Os03g0832600 (Galactose kinase), Oryza sativa [A0A0P0W5P7]

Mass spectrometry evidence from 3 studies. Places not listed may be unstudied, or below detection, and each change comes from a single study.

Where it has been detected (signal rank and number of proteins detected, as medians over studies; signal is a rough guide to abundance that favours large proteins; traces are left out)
seedling; rank 630 of 4200 (1 study)
leaf; rank 1600 of 7700 (2 studies, 1100 to 2100)
seed; rank 1400 of 6000 (1 study)